Liver proteome of juvenile European seabass (Dicentrarchus labrax) fed diets with differing methionine levels (1 to 346 of 2426)

Juvenile European seabass were fed plant-rich diets containing four levels of methionine, from below to above the estimated requirement, for 85 days, and their livers were analysed by label-free shotgun proteomics. Methionine is an essential amino acid. In the liver it feeds the methyl-donor cycle through S-adenosylmethionine and homocysteine, which links it to folate one-carbon metabolism and lipid synthesis. This page pools all diets to show which proteins dominate the seabass liver.

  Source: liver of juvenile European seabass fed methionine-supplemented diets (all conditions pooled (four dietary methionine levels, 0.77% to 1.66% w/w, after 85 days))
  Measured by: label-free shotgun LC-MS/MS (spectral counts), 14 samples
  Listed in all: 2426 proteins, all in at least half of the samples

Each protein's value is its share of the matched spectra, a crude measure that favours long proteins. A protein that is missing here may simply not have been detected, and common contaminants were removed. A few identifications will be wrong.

| Id | Name | Abundance (%) |
| --- | --- | --- |
| A0A8C4IDY6 | Hcy-binding domain-containing protein | 1.1 |
| actb1 | Beta-actin | 0.8 |
| A0A8C4H7B7 | Fatty acid synthase | 0.8 |
| A0A8C4D6T4 | Glyceraldehyde-3-phosphate dehydrogenase | 0.69 |
| sptan1 | Spectrin alpha chain, non-erythrocytic 1 | 0.66 |
| A0A8C4HWY7 | ATP-citrate synthase | 0.62 |
| aldh1l1 | formyltetrahydrofolate dehydrogenase | 0.6 |
| glud1b | glutamate dehydrogenase | 0.56 |
| A0A8C4HS86 | Endoplasmin | 0.52 |
| cltca | Clathrin heavy chain | 0.52 |
| LOC127357124 | Myosin-9 | 0.52 |
| LOC127365932 | ATP synthase subunit beta | 0.49 |
| hbba1 | Ba1 globin, like | 0.48 |
| A0A8C4GJI2 | Beta-enolase | 0.48 |
| A0A8C4EKT2 | C-1-tetrahydrofolate synthase, cytoplasmic | 0.46 |
| pygl | Alpha-1,4 glucan phosphorylase | 0.45 |
| PDI | Protein disulfide-isomerase | 0.44 |
| acaca | acetyl-CoA carboxylase | 0.43 |
| sptbn2 | Spectrin beta chain | 0.42 |
| LOC127357144 | Globin domain-containing protein | 0.41 |
| LOC127367446 | aldehyde dehydrogenase (NAD(+)) | 0.4 |
| pdia3 | Protein disulfide-isomerase | 0.4 |
| tubb2b | Tubulin beta chain | 0.4 |
| aldob | Fructose-bisphosphate aldolase | 0.39 |
| pck2 | phosphoenolpyruvate carboxykinase (GTP) | 0.38 |
| dmgdh | Dimethylglycine dehydrogenase, mitochondrial | 0.38 |
| hspa5 | Endoplasmic reticulum chaperone BIP | 0.37 |
| A0A8C4E9B1 | Cytosolic fatty-acid binding proteins domain-containing protein | 0.36 |
| LOC127379184 | Pyruvate carboxylase | 0.35 |
| LOC127350611 | Aldehyde dehydrogenase 9 family, member A1a, tandem duplicate 2 | 0.34 |
| vcp | Transitional endoplasmic reticulum ATPase | 0.34 |
| hdlbpa | Vigilin | 0.32 |
| idh1 | Isocitrate dehydrogenase | 0.31 |
| HGD | Homogentisate 1,2-dioxygenase | 0.31 |
| hspd1 | 60 kDa heat shock protein, mitochondrial | 0.31 |
| ef1-alpha | Elongation factor 1-alpha | 0.3 |
| hpda | 4-hydroxyphenylpyruvate dioxygenase | 0.3 |
| CALR | Calreticulin | 0.29 |
| actn4 | Actinin alpha 4 | 0.29 |
| ahcy | adenosylhomocysteinase | 0.28 |
| LOC127349691 | Elongation factor 2 | 0.28 |
| iqgap2 | IQ motif containing GTPase activating protein 2 | 0.28 |
| LOC127376068 | ATP synthase subunit alpha | 0.28 |
| LOC127355046 | UTP--glucose-1-phosphate uridylyltransferase | 0.28 |
| A0A8C4EAH8 | Serine hydroxymethyltransferase | 0.27 |
| A0A8P4GH40 | Heat shock protein 8 | 0.27 |
| A0A8C4EAG2 | Alanine--glyoxylate aminotransferase | 0.27 |
| myh11a | Myosin heavy chain 11 | 0.26 |
| agla | Glycogen debranching enzyme | 0.26 |
| PDIA4 | Protein disulfide-isomerase A4 | 0.26 |
| A0A8C4E7S4 | Cytoplasmic aconitate hydratase | 0.25 |
| fabp7a | Cellular retinoic acid-binding protein 1 | 0.25 |
| sardh | Sarcosine dehydrogenase, mitochondrial | 0.24 |
| LOC127373107 | Vinculin | 0.24 |
| flnbl | Filamin B | 0.24 |
| apobb.1 | Vitellogenin domain-containing protein | 0.24 |
| A0A8P4GLL6 | Enoyl reductase (ER) domain-containing protein | 0.23 |
| A0A8C4HJ36 | E1 ubiquitin-activating enzyme | 0.23 |
| LOC127358272 | Tr-type G domain-containing protein | 0.23 |
| hspa9 | Stress-70 protein, mitochondrial | 0.23 |
| LOC127378933 | Tubulin alpha chain | 0.22 |
| A0A8P4FX41 | Glyceraldehyde-3-phosphate dehydrogenase | 0.22 |
| snd1 | Staphylococcal nuclease domain-containing protein | 0.21 |
| cad | Multifunctional protein CAD | 0.21 |
| pgk1 | Phosphoglycerate kinase | 0.21 |
| aldh7a1 | Alpha-aminoadipic semialdehyde dehydrogenase | 0.21 |
| LOC127355049 | Malate dehydrogenase | 0.2 |
| A0A8C4IDT5 | Talin 1 | 0.2 |
| LOC127351628 | Aspartate aminotransferase | 0.2 |
| A0A8C4EBW9 | Cellular retinoic acid-binding protein 1 | 0.2 |
| selenbp1 | Methanethiol oxidase | 0.2 |
| ehhadh | Peroxisomal bifunctional enzyme | 0.2 |
| C3TVB1 | Serotransferrin | 0.19 |
| LOC127377667 | glycine hydroxymethyltransferase | 0.19 |
| A0A8P4G303 | Heat shock protein 90, alpha (cytosolic), class B member 1 | 0.19 |
| A0A8C4I4A2 | Calponin-homology (CH) domain-containing protein | 0.19 |
| LOC127373463 | Spectrin beta chain | 0.19 |
| LOC127350568 | Flavin-containing monooxygenase | 0.19 |
| acsf2 | Medium-chain acyl-CoA ligase ACSF2, mitochondrial | 0.19 |
| rpn1 | Dolichyl-diphosphooligosaccharide--protein glycosyltransferase subunit 1 | 0.18 |
| gldc | Glycine cleavage system P protein | 0.18 |
| copa | Coatomer subunit alpha | 0.18 |
| A0A8C4HC20 | transketolase | 0.18 |
| LOC127376399 | Fatty acid-binding protein, liver | 0.18 |
| ap1b1 | AP complex subunit beta | 0.18 |
| grhprb | Glyoxylate reductase/hydroxypyruvate reductase | 0.18 |
| si:ch211-217a12.1 | Alanine aminotransferase 1 | 0.17 |
| A0A0H4U807 | Sodium/potassium-transporting ATPase subunit alpha | 0.17 |
| aldh8a1 | 2-aminomuconic semialdehyde dehydrogenase | 0.17 |
| fbn1 | Fibrillin-1 | 0.17 |
| A0A8C4DZL7 | Adaptor related protein complex 2 subunit alpha 1 | 0.17 |
| A0EPJ8 | Cytochrome P450 3A | 0.17 |
| LOC127362115 | Apolipoprotein A-I | 0.17 |
| LOC127378842 | Bile salt export pump | 0.17 |
| abat | 4-aminobutyrate aminotransferase, mitochondrial | 0.17 |
| LOC127376798 | Low density lipoprotein receptor-related protein 1Ab | 0.17 |
| EIF3A | Eukaryotic translation initiation factor 3 subunit A | 0.17 |
| fbp1b | Fructose-1,6-bisphosphatase 1 | 0.16 |
| A0A8P4G7K0 | Glutathione S-transferase rho | 0.16 |
| anxa5b | Annexin | 0.16 |
| rack1 | Small ribosomal subunit protein RACK1 | 0.16 |
| pmt | phosphoethanolamine N-methyltransferase | 0.16 |
| rpsa | Small ribosomal subunit protein uS2 | 0.16 |
| SUCLG2 | Succinate--CoA ligase | 0.16 |
| tktb | Transketolase | 0.16 |
| cat | Catalase | 0.16 |
| LOC127370060 | Epidermal retinal dehydrogenase 2 | 0.16 |
| G5CUP5 | Hemoglobin-beta | 0.16 |
| gpia | Glucose-6-phosphate isomerase | 0.16 |
| eprs1 | Bifunctional glutamate/proline--tRNA ligase | 0.16 |
| LOC127373778 | Desmoplakin a | 0.16 |
| LOC127372923 | Nucleoside diphosphate kinase | 0.16 |
| cbr1 | carbonyl reductase (NADPH) | 0.16 |
| mttp | Vitellogenin domain-containing protein | 0.15 |
| fh | Fumarate hydratase, mitochondrial | 0.15 |
| A0A8C4FEM5 | Dihydropteridine reductase | 0.15 |
| A0A8C4D7X6 | Ribosome binding protein 1a | 0.15 |
| mat1a | S-adenosylmethionine synthase | 0.15 |
| LOC127349463 | RNA helicase | 0.15 |
| pklr | Pyruvate kinase | 0.15 |
| cand1 | TATA-binding protein interacting (TIP20) domain-containing protein | 0.15 |
| hpxb | Hemopexin | 0.15 |
| RPS3A | Small ribosomal subunit protein eS1 | 0.15 |
| C3 | Complement component c3-1 | 0.15 |
| LOC127356306 | Myosin-10 | 0.14 |
| fah | Fumarylacetoacetase | 0.14 |
| etfdh | Electron transfer flavoprotein-ubiquinone oxidoreductase | 0.14 |
| ASS | Argininosuccinate synthase | 0.14 |
| KRT8 | 'Keratin, type II cytoskeletal 8' | 0.14 |
| rps3 | DNA-(apurinic or apyrimidinic site) lyase | 0.14 |
| aldh1a2 | NAD+-dependent aldehyde dehydrogenase | 0.14 |
| copg2 | Coatomer subunit gamma | 0.14 |
| LOC127374664 | Histone H4 | 0.14 |
| rpn2 | Dolichyl-diphosphooligosaccharide--protein glycosyltransferase subunit 2 | 0.14 |
| A0A8C4HRW0 | Catenin alpha-1 | 0.14 |
| A0A8C4GVS0 | 26S proteasome non-ATPase regulatory subunit 2 | 0.14 |
| A0A8C4H9J1 | Trifunctional enzyme subunit alpha, mitochondrial | 0.14 |
| rpl4 | Ribosomal protein L4 | 0.14 |
| hyou1 | Hypoxia up-regulated protein 1 | 0.14 |
| atic | Bifunctional purine biosynthesis protein ATIC | 0.14 |
| A0A8P4K5H6 | Multifunctional fusion protein | 0.13 |
| uggt1 | UDP-glucose ceramide glucosyltransferase-like 1 | 0.13 |
| A0A8C4DC40 | Adenosine kinase | 0.13 |
| cth | Cystathionine gamma-lyase | 0.13 |
| AARS | Alanine--tRNA ligase | 0.13 |
| gnmt | Glycine N-methyltransferase | 0.13 |
| ANXA11B | Annexin | 0.13 |
| tpi1b | Triosephosphate isomerase | 0.13 |
| A0A8C4IHJ2 | 2-oxoadipate dehydrogenase complex component E1 | 0.13 |
| rps4x | Ribosomal protein S4 X-linked | 0.13 |
| EIF3C | Eukaryotic translation initiation factor 3 subunit C | 0.13 |
| npepps | Aminopeptidase | 0.13 |
| LOC127366392 | Polyadenylate-binding protein | 0.13 |
| gbe1b | 1,4-alpha-glucan branching enzyme | 0.13 |
| copb1 | Coatomer subunit beta | 0.12 |
| hal | Histidine ammonia-lyase | 0.12 |
| psmd1 | 26S proteasome non-ATPase regulatory subunit 1 | 0.12 |
| A0A8C4F9X1 | Protein phosphatase 2, regulatory subunit A, beta b | 0.12 |
| A0A8P4K3S6 | glutamine--fructose-6-phosphate transaminase (isomerizing) | 0.12 |
| gpt | alanine transaminase | 0.12 |
| pah | Phenylalanine-4-hydroxylase | 0.12 |
| si:dkey-251i10.1 | ADP/ATP translocase | 0.12 |
| A0A8C4GDS8 | 60S ribosomal protein L7a | 0.12 |
| A0A8C4GGJ0 | Importin N-terminal domain-containing protein | 0.12 |
| amdhd1 | Probable imidazolonepropionase | 0.12 |
| HAAO | 3-hydroxyanthranilate 3,4-dioxygenase | 0.12 |
| ugdh | UDP-glucose 6-dehydrogenase | 0.11 |
| EIF3B | Eukaryotic translation initiation factor 3 subunit B | 0.11 |
| aass | Alpha-aminoadipic semialdehyde synthase, mitochondrial | 0.11 |
| A0A8C4IPI4 | Glucose-6-phosphate 1-dehydrogenase | 0.11 |
| LOC127370292 | Alanine--glyoxylate aminotransferase 2, mitochondrial | 0.11 |
| acta2 | Actin alpha 2, smooth muscle | 0.11 |
| prdx6 | Peroxiredoxin-6 | 0.11 |
| LOC127365460 | Tubulin alpha chain | 0.11 |
| A0A8P4PWP8 | Rab GDP dissociation inhibitor | 0.11 |
| SHMT2 | Serine hydroxymethyltransferase | 0.11 |
| anxa6 | Annexin | 0.11 |
| A0A8C4HX89 | Cytochrome P450 2K1 | 0.11 |
| WDR1 | WD repeat-containing protein 1 | 0.11 |
| nampt1 | Nicotinamide phosphoribosyltransferase | 0.11 |
| hadh | Hydroxyacyl-coenzyme A dehydrogenase, mitochondrial | 0.11 |
| QCR1 | Mitochondrial-processing peptidase subunit beta | 0.1 |
| LONP1 | Lon protease homolog, mitochondrial | 0.1 |
| IARS | Isoleucine--tRNA ligase, cytoplasmic | 0.1 |
| pcca | Propionyl-CoA carboxylase alpha chain, mitochondrial | 0.1 |
| yars1 | Tyrosine--tRNA ligase | 0.1 |
| A0A8C4F8L8 | Dihydropyrimidinase | 0.1 |
| pccb | Propionyl-CoA carboxylase beta chain, mitochondrial | 0.1 |
| cndp2 | Cytosolic non-specific dipeptidase | 0.1 |
| uox | Uricase | 0.1 |
| pcbd1 | Pterin-4-alpha-carbinolamine dehydratase | 0.1 |
| hadhb | Trifunctional enzyme subunit beta, mitochondrial | 0.1 |
| sars1 | Serine--tRNA ligase, cytoplasmic | 0.1 |
| l2hgdh | L-2-hydroxyglutarate dehydrogenase, mitochondrial | 0.1 |
| CCT5 | T-complex protein 1 subunit epsilon | 0.099 |
| rps2 | Small ribosomal subunit protein uS5 | 0.099 |
| pnp4b | Purine nucleoside phosphorylase | 0.099 |
| gcn1 | GCN1 activator of EIF2AK4 | 0.099 |
| A0A8C4EXU7 | Methylmalonate-semialdehyde/malonate-semialdehyde dehydrogenase [acylating], mitochondrial | 0.099 |
| ppiaa | Peptidyl-prolyl cis-trans isomerase | 0.099 |
| LOC127376786 | Glycerol-3-phosphate dehydrogenase | 0.099 |
| CPNE1 | Cpne1 protein | 0.098 |
| A0A8C4H8L5 | Succinate-semialdehyde dehydrogenase | 0.098 |
| stat3 | Signal transducer and activator of transcription | 0.097 |
| chdh | Choline dehydrogenase | 0.097 |
| vps35 | Vacuolar protein sorting-associated protein 35 | 0.097 |
| vdac2 | Non-selective voltage-gated ion channel VDAC2 | 0.097 |
| dars1 | Aspartate--tRNA ligase, cytoplasmic | 0.096 |
| LOC127362165 | Alpha-2-macroglobulin | 0.095 |
| LOC127353522 | NADP-dependent oxidoreductase domain-containing protein | 0.095 |
| paics | PurE domain-containing protein | 0.095 |
| ftcd | Formimidoyltransferase-cyclodeaminase | 0.095 |
| LOC127378845 | Retinol dehydrogenase 3 | 0.095 |
| Wap65 | Hemopexin | 0.095 |
| KMO | Kynurenine 3-monooxygenase | 0.095 |
| dpp3 | Dipeptidyl peptidase 3 | 0.095 |
| A0A8C4I0Z6 | Alanine--glyoxylate aminotransferase | 0.094 |
| pdia5 | Protein disulfide-isomerase A5 | 0.094 |
| ppib | Peptidyl-prolyl cis-trans isomerase | 0.094 |
| POR | NADPH--cytochrome P450 reductase | 0.094 |
| LOC127363473 | Leucine--tRNA ligase, cytoplasmic | 0.093 |
| h6pd | GDH/6PGL endoplasmic bifunctional protein | 0.093 |
| A0A8C4H1V0 | Copine-3 | 0.093 |
| gsta.1 | Glutathione S-transferase | 0.092 |
| snrnp200 | U5 small nuclear ribonucleoprotein 200 kDa helicase | 0.092 |
| A0A8C4DFZ8 | 60S acidic ribosomal protein P0 | 0.092 |
| A0A8J9S2M9 | thioredoxin-dependent peroxiredoxin | 0.092 |
| TXNRD3 | thioredoxin-disulfide reductase (NADPH) | 0.092 |
| a1cf | APOBEC1 complementation factor | 0.092 |
| mvp | Major vault protein | 0.092 |
| A0A8C4ES27 | Scinderin like b | 0.091 |
| A0A8C4IQU9 | 26S proteasome regulatory subunit 7 | 0.091 |
| LOC127357745 | Enoyl reductase (ER) domain-containing protein | 0.09 |
| echs1 | Enoyl-CoA hydratase, mitochondrial | 0.09 |
| rpl9 | Large ribosomal subunit protein uL6 | 0.09 |
| LOC127351862 | Ferritin | 0.089 |
| sfxn2 | Sidoreflexin | 0.089 |
| LOC127350395 | Delta-1-pyrroline-5-carboxylate synthase | 0.089 |
| gapdhs | Glyceraldehyde-3-phosphate dehydrogenase | 0.089 |
| hsd17b4 | Peroxisomal multifunctional enzyme type 2 | 0.089 |
| ckmt1 | Creatine kinase U-type, mitochondrial | 0.089 |
| dpydb | Dihydropyrimidine dehydrogenase | 0.089 |
| zgc:152951 | DEP domain-containing protein | 0.088 |
| snx1a | Sorting nexin-1 | 0.088 |
| A0A8C4NXZ7 | Unconventional myosin-Id | 0.088 |
| LOC127375937 | Serine/threonine-protein phosphatase | 0.088 |
| oat | Ornithine aminotransferase | 0.087 |
| ATP6V1A | H(+)-transporting two-sector ATPase | 0.087 |
| A0A8P4GME6 | Urocanate hydratase | 0.086 |
| copb2 | Coatomer subunit beta' | 0.085 |
| scp2a | Sterol carrier protein 2 | 0.084 |
| rpl10a | Ribosomal protein | 0.084 |
| GARS | Glycine--tRNA ligase | 0.084 |
| immt | MICOS complex subunit MIC60 | 0.084 |
| A0A8C4GXS4 | Acyl-coenzyme A oxidase | 0.084 |
| oxct1a | Succinyl-CoA:3-ketoacid-coenzyme A transferase | 0.084 |
| cct3 | T-complex protein 1 subunit gamma | 0.084 |
| zgc:114188 | Small ribosomal subunit protein eS17 | 0.084 |
| A0A8C4H6B3 | Catenin (cadherin-associated protein), delta 1 | 0.084 |
| A0A8C4IQP1 | Xanthine dehydrogenase/oxidase | 0.083 |
| LOC127354345 | RNA helicase | 0.083 |
| anxa11a | Annexin | 0.083 |
| jupa | Junction plakoglobin a | 0.083 |
| huwe1 | E3 ubiquitin-protein ligase HUWE1 | 0.083 |
| eef1g | Eukaryotic translation elongation factor 1 gamma | 0.083 |
| ppt1 | Palmitoyl-protein thioesterase 1 | 0.083 |
| RL7 | Large ribosomal subunit protein uL30 | 0.083 |
| rpl3 | Large ribosomal subunit protein uL3 | 0.082 |
| SCRIB | Protein scribble homolog | 0.082 |
| akr1a1a | alcohol dehydrogenase (NADP(+)) | 0.082 |
| etfa | Electron transfer flavoprotein subunit alpha | 0.082 |
| A0A8C4DXH3 | Aspartate aminotransferase | 0.082 |
| PRODH2 | Proline dehydrogenase | 0.081 |
| mccc2 | Methylcrotonoyl-CoA carboxylase beta chain, mitochondrial | 0.081 |
| A0A8C4P134 | NADH-ubiquinone oxidoreductase 75 kDa subunit, mitochondrial | 0.081 |
| aifm1 | Apoptosis-inducing factor 1, mitochondrial | 0.081 |
| A0A8C4EGE8 | Obg like ATPase 1 | 0.081 |
| acox1 | Acyl-coenzyme A oxidase | 0.08 |
| zgc:103559 | allantoinase | 0.08 |
| ganabb | Neutral alpha-glucosidase AB | 0.08 |
| A0A8C4H2N7 | Collagen type VI alpha 3 chain | 0.08 |
| A0A8P4GRU2 | Calreticulin | 0.08 |
| pgam1b | Phosphoglycerate mutase | 0.08 |
| A0A8C4DFK3 | Succinate dehydrogenase [ubiquinone] flavoprotein subunit, mitochondrial | 0.08 |
| sfxn1 | Sidoreflexin | 0.079 |
| LOC127363091 | Cytochrome P450 2G1 | 0.079 |
| A0A8C4EHM0 | Dolichyl-diphosphooligosaccharide--protein glycosyltransferase 48 kDa subunit | 0.079 |
| tcp1 | T-complex protein 1 subunit alpha | 0.079 |
| sec23a | Protein transport protein SEC23 | 0.079 |
| gstz1 | Maleylacetoacetate isomerase | 0.079 |
| COMTD1 | Catechol-O-methyltransferase domain-containing protein 1 | 0.079 |
| LOC127373233 | MHD domain-containing protein | 0.079 |
| aldh3a2b | Aldehyde dehydrogenase family 3 member A2 | 0.078 |
| A0A8P4KMW7 | Lanosterol 14-alpha demethylase | 0.078 |
| dldh | Dihydrolipoyl dehydrogenase | 0.078 |
| ephx2 | AB hydrolase-1 domain-containing protein | 0.078 |
| capn1 | Calpain-1 catalytic subunit | 0.077 |
| LOC127366200 | Actin-related protein 3 | 0.077 |
| LOC127350435 | Flavin-containing monooxygenase | 0.077 |
| amt | Aminomethyltransferase | 0.077 |
| LOC127361278 | Glutamate dehydrogenase 1, mitochondrial | 0.077 |
| anxa4 | Annexin | 0.076 |
| eif2s1b | Eukaryotic translation initiation factor 2 subunit 1 | 0.076 |
| psmc4 | 26S proteasome regulatory subunit 6B | 0.076 |
| rars1 | Arginine--tRNA ligase, cytoplasmic | 0.076 |
| cct2 | T-complex protein 1 subunit beta | 0.075 |
| A0A8C4D9Y9 | Synaptotagmin binding cytoplasmic RNA interacting protein | 0.075 |
| A0A8C4HHW6 | Acetyl-CoA acetyltransferase 2 | 0.075 |
| aldh16a1 | Aldehyde dehydrogenase 16 family, member A1 | 0.075 |
| akr7a3 | Aldo-keto reductase family 7, member A3 (aflatoxin aldehyde reductase) | 0.075 |
| LOC127355783 | Fructose-bisphosphate aldolase | 0.075 |
| sord | Sorbitol dehydrogenase | 0.074 |
| SUCLG1 | Succinate--CoA ligase | 0.074 |
| LOC127349888 | Profilin | 0.074 |
| ITIH3 | Inter-alpha-trypsin inhibitor heavy chain H3 | 0.074 |
| pdhb | Pyruvate dehydrogenase E1 component subunit beta | 0.074 |
| pycr1b | Pyrroline-5-carboxylate reductase | 0.074 |
| EIF3L | Eukaryotic translation initiation factor 3 subunit L | 0.074 |
| rps5 | Small ribosomal subunit protein uS7 | 0.074 |
| ces2b | Carboxylesterase 2b | 0.073 |
| acmsd | 2-amino-3-carboxymuconate-6-semialdehyde decarboxylase | 0.073 |
| atp5pb | ATP synthase subunit b | 0.073 |
| A0A8C4HZ74 | glutathione transferase | 0.073 |
| cct7 | T-complex protein 1 subunit eta | 0.073 |
| A0A8C4DFE2 | Isochorismatase domain containing 2 | 0.073 |
| LOC127369140 | Serpin B6 | 0.073 |
| scarb2a | Lysosome membrane protein 2 | 0.073 |
| RDH11 | Retinol dehydrogenase 11 (All-trans/9-cis/11-cis) | 0.073 |
| A0A8C4H9G8 | threonine--tRNA ligase | 0.072 |
| myl9b | EF-hand domain-containing protein | 0.072 |
| nars1 | Asparagine--tRNA ligase, cytoplasmic | 0.072 |
| idh2 | Isocitrate dehydrogenase | 0.072 |
| canx | Calnexin | 0.071 |
| pitrm1 | Presequence protease, mitochondrial | 0.071 |
| LOC127364248 | Histone H2B | 0.071 |
| LOC127361914 | Myosin Ic, paralog b | 0.071 |
| ndufv1 | NADH dehydrogenase [ubiquinone] flavoprotein 1, mitochondrial | 0.07 |
| A0A8P4G4F4 | Prohibitin | 0.07 |
| ywhae1 | 14-3-3 protein epsilon | 0.07 |
| LOC127378551 | Cystathionine beta-synthase | 0.07 |
| pgm2 | Phosphoglucomutase 2 | 0.07 |
| A0A8C4F3U1 | NAD(P) transhydrogenase, mitochondrial | 0.07 |
| A0A8C4D901 | Pyridoxal kinase | 0.07 |
| ddb1 | DNA damage-binding protein 1 | 0.069 |
| pdia6 | Protein disulfide-isomerase A6 | 0.069 |
| sec14l7 | SEC14-like protein 2 | 0.069 |

Values are each protein's share of total spectral counts, not absolute amounts. The top entry is a homocysteine-binding domain protein, most likely betaine–homocysteine methyltransferase, and nearby sit other methionine and one-carbon enzymes: adenosylhomocysteinase, dimethylglycine dehydrogenase, serine hydroxymethyltransferase, formyltetrahydrofolate dehydrogenase and cytoplasmic C-1-tetrahydrofolate synthase. Lipogenic enzymes (fatty acid synthase, ATP-citrate synthase, acetyl-CoA carboxylase) and gluconeogenic or glycogen enzymes (mitochondrial PEPCK, pyruvate carboxylase, glycogen phosphorylase) are also prominent, as expected for liver. Spectral counts favour large proteins such as spectrins, clathrin and myosins, and the globins come from blood retained in the tissue.